== SAUSA300_1988 – Delta-hemolysin, Staphylococcus aureus ==

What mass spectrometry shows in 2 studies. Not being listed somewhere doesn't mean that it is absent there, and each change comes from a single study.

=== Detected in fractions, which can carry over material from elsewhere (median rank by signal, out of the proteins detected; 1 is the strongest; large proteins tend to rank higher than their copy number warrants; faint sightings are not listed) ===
cultured cells, culture medium	#22 of 950 (2 studies, 15 to 29)

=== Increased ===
cells of Staphylococcus aureus USA300 LAC grown in TSB; 6 h vs 3 h of growth: 8.7-fold (n=4)
cells of Staphylococcus aureus USA300 LAC grown in TSB; 16 h vs 3 h of growth: 6.5-fold (n=4)
secreted proteins from Staphylococcus aureus USA300 LAC cultures grown in TSB; 6 h vs 3 h of growth: 2.1-fold (n=4)
secreted proteins from Staphylococcus aureus USA300 LAC cultures grown in TSB; 16 h vs 3 h of growth: 2.6-fold (n=4)